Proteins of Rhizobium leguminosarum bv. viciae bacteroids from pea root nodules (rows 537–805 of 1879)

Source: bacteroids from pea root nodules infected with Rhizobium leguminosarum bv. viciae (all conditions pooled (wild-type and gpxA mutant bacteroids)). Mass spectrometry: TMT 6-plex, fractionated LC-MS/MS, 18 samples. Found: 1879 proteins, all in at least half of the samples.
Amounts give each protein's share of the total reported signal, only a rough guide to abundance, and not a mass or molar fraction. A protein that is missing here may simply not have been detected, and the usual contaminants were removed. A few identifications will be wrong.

RL0084 (DUF2264 domain-containing protein): 0.052%; RL0030 (Putative two-component sensor histidine kinase transcriptional regulatory protein): 0.052%; dapB (4-hydroxy-tetrahydrodipicolinate reductase): 0.052%; hbdA (Putative 3-hydroxybutyryl-CoA dehydrogenase): 0.052%; gor (Glutathione reductase): 0.052%; RL0892 (Pseudouridine synthase): 0.052%; iolD (THcHDO hydrolase): 0.051%; RL2692 (Phospho-2-dehydro-3-deoxyheptonate aldolase): 0.051%; argC (N-acetyl-gamma-glutamyl-phosphate reductase): 0.051%; rplT (Large ribosomal subunit protein bL20): 0.051%; der (GTPase Der): 0.051%; rpsP (Small ribosomal subunit protein bS16): 0.051%; phrR (Putative HTH-type transcriptional regulator): 0.051%.
RL2687 (Putative TolB-like protein): 0.051%; sitB (Putative Fur regulated salmonella iron ABC transporter): 0.051%; etfA1 (Putative electron transfer flavoprotein alpha-subunit): 0.051%; pRL90255 (Putative glycine cleavage protein/aminomethyltransferase): 0.051%; RL2758 (Methyltransferase type 12 domain-containing protein): 0.051%; RL0913 (Putative PRC family protein): 0.051%; RL1575 (Putative prolyl endopeptidase): 0.051%; osmC (Putative osmotically inducible protein C): 0.05%; argJ (Arginine biosynthesis bifunctional protein ArgJ): 0.05%; ureC (Urease subunit alpha): 0.05%; clpP2 (ATP-dependent Clp protease proteolytic subunit 2): 0.05%; RL4530 (Putative ATP-binding component of ABC transporter): 0.05%; ppk (Polyphosphate kinase): 0.05%.
ams1 (Putative alpha-mannosidase): 0.05%; pRL110048 (Glycosyl transferase family 28 C-terminal domain-containing protein): 0.05%; glgB1 (1,4-alpha-glucan branching enzyme GlgB 1): 0.05%; RL0421 (Putative ABC transporter ATP-binding component): 0.05%; RL0272 (Putative aldo-keto reductase/oxidoreductase): 0.05%; prfB (Peptide chain release factor 2): 0.049%; pRL120086 (Putative pspA family transcriptional regulator-associated protein): 0.049%; pdxH (Pyridoxine/pyridoxamine 5'-phosphate oxidase): 0.049%; RL4733 (LPS-assembly lipoprotein): 0.049%; hspH (Putative small heat shock protein): 0.049%; proA (Gamma-glutamyl phosphate reductase): 0.049%; map1 (Methionine aminopeptidase): 0.049%; nadA (Quinolinate synthase A): 0.049%.
pRL100192 (Glutamate acetyltransferase): 0.048%; tam (Trans-aconitate 2-methyltransferase): 0.048%; dksA (RNA polymerase-binding transcription factor DksA): 0.048%; RL3488 (Putative ATP-binding component of ABC transporter): 0.048%; aglK (Putative alpha-glucoside transport ATP-binding protein): 0.048%; pRL120560 (Putative ATP-binding component of ABC transporter): 0.048%; petB (Cytochrome b): 0.048%; RL2295 (Putative short-chain dehydrogenase/reductase): 0.048%; RL3374 (Uncharacterized protein): 0.047%; tpiA (Triosephosphate isomerase): 0.047%; gpmA (2,3-bisphosphoglycerate-dependent phosphoglycerate mutase): 0.047%; RL3197 (Putative short-chain dehydrogenase/oxidoreductase): 0.047%; prfA (Peptide chain release factor 1): 0.047%.
RL3516 (DUF2076 domain-containing protein): 0.047%; RL1151 (DUF1254 domain-containing protein): 0.047%; rpoZ (DNA-directed RNA polymerase subunit omega): 0.047%; eryG (Periplasmic erythritol binding protein): 0.047%; RL3561 (Putative bacterial luciferase family protein): 0.047%; RL1064 (Putative hydrolase): 0.047%; RL1517 (Putative molybdenum cofactor sulfurase): 0.047%; lldD1 (Putative L-lactate dehydrogenase): 0.047%; metF (Methylenetetrahydrofolate reductase): 0.047%; RL3141 (Putative alkanal monooxygenase alpha chain (Bacterial luciferase family protein)): 0.047%; cobT (Nicotinate-nucleotide--dimethylbenzimidazole phosphoribosyltransferase): 0.047%; rhiA (Rhizosphere expressed protein RhiA): 0.047%; RL4161 (Tellurite resistance TerB family protein): 0.047%.
gpmB1 (Putative phosphoglycerate mutase): 0.046%, found in 12 of 18; rnd (Ribonuclease D): 0.046%; nusB (Transcription antitermination protein NusB): 0.046%; cysE1 (Putative serine acetyltransferase): 0.046%; hss (Putative homospermidine synthase): 0.046%; RL2364 (Putative transmembrane efflux protein): 0.046%; thiM (Hydroxyethylthiazole kinase): 0.046%; RL4396 (Putative short-chain dehydrogenase/oxidoreductase/nodulation protein G): 0.046%; hemF (Oxygen-dependent coproporphyrinogen-III oxidase): 0.045%; ctaC (Cytochrome c oxidase subunit 2): 0.045%; prmA (Ribosomal protein L11 methyltransferase): 0.045%; RL4497 (Putative transmembrane protein): 0.045%; pRL100111 (Phosphoribosyl transferase-like protein): 0.045%.
adhI (S-(hydroxymethyl)glutathione dehydrogenase): 0.045%; RL0373 (Putative enoyl-CoA hydratase): 0.045%; pssN (Putative capsule polysaccharide export protein): 0.045%; rph (Ribonuclease PH): 0.045%; ihfB (Integration host factor subunit beta): 0.045%; hisC (Histidinol-phosphate aminotransferase): 0.045%; RL2713 (Putative substrate-binding ferrisiderophore receptor): 0.045%; RL3579 (Putative phage-related protein): 0.045%; RL1310 (Putative ATP-binding component of ABC transporter): 0.045%; pRL90031 (UspA domain-containing protein): 0.045%; RL0603 (Aminotransferase): 0.045%; abg (Beta-glucosidase): 0.044%; rluC (Pseudouridine synthase): 0.044%.
RL2759 (Putative glutathione S-transferase): 0.044%; fdxA (Ferredoxin): 0.044%; RL0893 (16S rRNA (Guanine(966)-N(2))-methyltransferase RsmD): 0.044%; RL4364 (Putative amidohydrolase): 0.044%; pRL110364 (Putative substrate-binding component of ABC transporter): 0.044%; RL1872 (Putative universal stress response protein): 0.044%; secB (Protein-export protein SecB): 0.044%; cysI (Putative sulfite reductase): 0.044%; ffh (Signal recognition particle protein): 0.044%; RL3363 (Putative mannose-6-phosphate isomerase): 0.044%; RL3891 (Conserved hypothetical exported protein): 0.044%; RL3290 (Putative CreA family protein): 0.043%; pRL90043 (Putative transmembrane transport protein): 0.043%, found in 12 of 18.
pRL110539 (Putative oxidoreductase): 0.043%; rmeA (Putative RND family transporter): 0.043%; hisH (Imidazole glycerol phosphate synthase subunit HisH): 0.043%; RL4531 (Putative transmembrane protein): 0.043%; RL2376 (Putative periplasmic-binding protein component of ABC transporter): 0.043%; frk (Fructokinase): 0.043%; hom1 (Homoserine dehydrogenase): 0.043%; RL1504 (NYN domain-containing protein): 0.043%; RL0036 (Putative two-component response regulator transcriptional regulatory protein): 0.042%; pRL90009 (CBS domain-containing protein): 0.042%; betB (Betaine aldehyde dehydrogenase): 0.042%; RL1164 (General stress protein 17M-like domain-containing protein): 0.042%; RL0868 (Lipid A oxidase): 0.042%.
RL4572 (YbaK/aminoacyl-tRNA synthetase-associated domain-containing protein): 0.042%, found in 12 of 18; pyrD (Dihydroorotate dehydrogenase (quinone)): 0.042%; murA (UDP-N-acetylglucosamine 1-carboxyvinyltransferase): 0.042%; RL1743 (Putative peptidoglycan transglycosylase penicillin-binding protein 1A): 0.042%; kdsD (Putative arabinose 5-phosphate isomerase): 0.041%; pRL90034 (Uncharacterized protein): 0.041%; aapP (General L-amino acid transport ATP-binding protein AapP): 0.041%; RL1061 (Putative peptidase): 0.041%; RL3284 (Putative aminopeptidase): 0.041%; RL1077 (HAD family phosphatase): 0.041%; RL0018 (Putative transmembrane protein): 0.041%; purQ (Phosphoribosylformylglycinamidine synthase subunit PurQ): 0.041%; apt (Adenine phosphoribosyltransferase): 0.041%.
pyrG (CTP synthase): 0.041%; cspA4 (Putative cold shock protein): 0.041%; glnB (Putative nitrogen regulatory protein p-II): 0.041%; hemH (Ferrochelatase): 0.041%; RL4516 (Putative oxidoreductase): 0.04%; RL0592 (Probable beta-ketoadipyl coa thiolase (Ec 2.3.1.-)): 0.04%; murC (UDP-N-acetylmuramate--L-alanine ligase): 0.04%; putA (Bifunctional protein PutA): 0.04%; RL3866 (Putative madelate racemase/muconate lactonising family protein): 0.04%; hemA1 (5-aminolevulinate synthase): 0.04%; RL1949 (Putative universal stress family protein): 0.04%; ubiG (Ubiquinone biosynthesis O-methyltransferase): 0.04%; phnM2 (Putative phosphonate metabolism protein): 0.04%.
pRL90242 (Putative nitrilotriacetate monooxygenase): 0.04%; RL0133 (Nucleoid-associated protein RL0133): 0.04%; acpXL (Putative acyl carrier protein): 0.04%; hisF (Imidazole glycerol phosphate synthase subunit HisF): 0.04%; rpsR (Small ribosomal subunit protein bS18): 0.04%; RL4603 (Putative aminotransferase): 0.04%; RL2790 (Putative GFO/IDH/MocA family oxidoreductase): 0.04%; rplI (Large ribosomal subunit protein bL9): 0.039%; murB (UDP-N-acetylenolpyruvoylglucosamine reductase): 0.039%; hspD (Putative small heat shock protein): 0.039%; rplQ (Large ribosomal subunit protein bL17): 0.039%; RL4437 (DUF1579 domain-containing protein): 0.039%; arsC1 (Putative arsenate reductase): 0.039%.
pgl (6-phosphogluconolactonase): 0.039%; RL4441 (Outer membrane lipoprotein omp19): 0.039%; xdhB (Putative xanthine dehydrogenase): 0.039%; RL4434 (YCII-related domain-containing protein): 0.039%; RL0099 (Uronate isomerase): 0.039%; rsmH (Ribosomal RNA small subunit methyltransferase H): 0.039%; gcvT (Putative aminomethyltransferase (Glycine cleavage system t protein)): 0.039%; pRL120776 (Putative dihydropicolinate synthase): 0.039%; mobB (Putative molybdopterin-guanine dinucleotide biosynthesis protein B): 0.039%; RL1302 (Putative OsmC-like organic hydroperoxide resistance protein): 0.039%; soxA1 (Sarcosine oxidase subunit alpha): 0.038%; petA (Ubiquinol-cytochrome c reductase iron-sulfur subunit): 0.038%; RL2074 (UPF0173 metal-dependent hydrolase RL2074): 0.038%.
RL4020 (DUF1508 domain-containing protein): 0.038%; RL0965 (Putative acyl-CoA dehydrogenase): 0.038%; RL0119 (Putative ribosomal RNA small subunit methyltransferase): 0.038%; RL0278 (Putative oxidoreductase): 0.038%; acvB (Putative acid tolerance protein): 0.038%; rpsJ (Small ribosomal subunit protein uS10): 0.038%; RL1871 (Putative transmembrane cation ATPase transporter): 0.038%; gloB (Hydroxyacylglutathione hydrolase): 0.038%; cysG2 (Putative siroheme synthase): 0.038%; RL2291 (DUF934 domain-containing protein): 0.038%; murF (UDP-N-acetylmuramoyl-tripeptide--D-alanyl-D-alanine ligase): 0.038%; RL4362 (Putative cobalamin synthesis protein): 0.038%; rosR (Putative nodulation competitiveness transcriptional regulator): 0.037%.
adh (Putative alcohol dehydrogenase): 0.037%; RL3767 (Putative transmembrane protein): 0.037%; nuoB (NADH-quinone oxidoreductase subunit B): 0.037%; opaA (Putative omega-amino acid:pyruvate transaminase): 0.037%; ubiF (Putative 2-octaprenyl-3-methyl-6-methoxy-1,4-benzoquinol hydroxylase): 0.037%; ropA3 (Porin): 0.037%; RL4610 (Putative thiamine pyrophosphokinase): 0.037%; RL1486 (Putative LysR family transcriptional activator): 0.037%; RL1863 (Putative 4-hydroxyphenylpyruvate dioxygenase): 0.037%; aroB (3-dehydroquinate synthase): 0.036%; dht (Putative D-hydantoinase): 0.036%; RL0378 (dITP/XTP pyrophosphatase): 0.036%; hisZ (ATP phosphoribosyltransferase regulatory subunit): 0.036%.
RL1461 (Magnesium transporter MgtE): 0.036%; fcl (GDP-L-fucose synthase): 0.036%; RL3252 (Periplasmic serine endoprotease DegP-like): 0.036%; pRL100212 (Putative GntR family transcriptional regulator): 0.036%; rirA (Rhizobium iron regulator): 0.036%; RL0881 (Putative glutathione S-transferase): 0.036%; psd (Phosphatidylserine decarboxylase proenzyme): 0.036%; RL3272 (SpoVR family protein): 0.036%; phoH (Putative phosphate starvation-induced protein): 0.036%; RL1063 (Lipoprotein): 0.036%; xthA (Putative exodeoxyribonuclease III): 0.036%; RL1380 (Fe-S metabolism associated domain-containing protein): 0.036%; RL1716 (Putative beta-lactamase family protein): 0.036%.
cycM (Memmbrane-bound cytochrome c): 0.036%; pRL110599 (Putative oxidoreductase): 0.036%; radA (DNA repair protein RadA): 0.036%; RL2816 (Putative (3R)-hydroxymyristoyl-[acyl carrier protein] dehydratase like protein): 0.035%; ureG (Urease accessory protein UreG): 0.035%; RL0131 (Conserved hypothetical exported protein): 0.035%; hprT (Hypoxanthine phosphoribosyltransferase): 0.035%; RL2912 (Conserved hypothetical exported protein): 0.035%; RL3685 (Putative GFO/IDH/MocA family oxidoreductase): 0.035%; pyrE (Orotate phosphoribosyltransferase): 0.035%; RL1885 (Putative beta-lactamase family protein): 0.035%; adk2 (Adenylate kinase): 0.035%; msrB1 (Peptide methionine sulfoxide reductase MsrB): 0.035%.
thrB (Homoserine kinase): 0.034%; RL0104 (Putative ribonuclease): 0.034%; exbD (Putative biopolymer transport protein): 0.034%; RL1816 (Putative nucleoside 2-deoxyribosyltransferase): 0.034%; RL3124 (Putative esterase): 0.034%; mocC (Putative rhizopine catabolism protein): 0.034%; suhB (Inositol-1-monophosphatase): 0.034%; RL4233 (Putative epimerase): 0.034%; RL0980 (Rhizobium leguminosarum bv. viciae chromosome complete genome, strain 3841): 0.034%; galM (Aldose 1-epimerase): 0.034%; pRL110484 (Putative dienelactone hydrolase family protein): 0.034%; RL1608 (Putative transmembrane protein): 0.034%; RL3530 (Putative transmembrane protein): 0.034%.
iolC (Putative myo-inositol catabolism protein): 0.034%; ribH1 (6,7-dimethyl-8-ribityllumazine synthase): 0.034%; flaB (Flagellin): 0.034%; pRL90098 (Putative iron-alcohol dehydrogenase): 0.034%; RL1305 (DUF1579 domain-containing protein): 0.034%; RL4239 (Putative short-chain dehydrogenase/reductase): 0.034%; rsmB (Putative ribosomal RNA small subunit methyltransferase B): 0.034%; rpiB2 (Ribose-5-phosphate isomerase homolog, required for erythritol catabolism): 0.034%; RL3784 (Putative efflux pump protein): 0.033%; RL0959 (Putative FAD binding oxidoreductase): 0.033%; RL0327 (Putative glutathione S-transferase): 0.033%; RL1590 (Putative glutathione S-transferase): 0.033%; phoU (Phosphate-specific transport system accessory protein PhoU): 0.033%.
gabT3 (Putative ornithine aminotransferase): 0.033%; pRL90270 (Putative periplasmic substrate binding component of ABC transporter): 0.033%; iunH1 (Putative inosine-uridine preferring nucleoside hydrolase): 0.033%; pip1 (Proline iminopeptidase): 0.033%; cysS (Cysteine--tRNA ligase): 0.033%; rpsI (Small ribosomal subunit protein uS9): 0.033%; pRL110013 (Apple domain-containing protein): 0.033%; comL (Outer membrane protein assembly factor BamD): 0.032%; ptsN (Putative nitrogen regulatory IIA Ntr protein): 0.032%; pRL100337 (Putative substrate-binding component of ABC transporter): 0.032%; ligA (DNA ligase): 0.032%; fabZ (3-hydroxyacyl-[acyl-carrier-protein] dehydratase FabZ): 0.032%; RL0255 (Aminopyrimidine aminohydrolase): 0.032%.
RL3974 (Putative thioesterase family protein): 0.032%; groEL2 (Chaperonin GroEL 2): 0.032%; RL4219 (Putative transcriptional regulator): 0.032%; aglA2 (Putative alpha-glucosidase): 0.032%; ltaE (L-threonine aldolase): 0.032%; RL1635 (Putative outer membrane protein): 0.032%; actR (Putative two-component response regulator transcriptional regulatory protein): 0.032%; folC2 (Putative FolC bifunctional protein): 0.032%; RL2791 (Xylose isomerase-like TIM barrel domain-containing protein): 0.032%.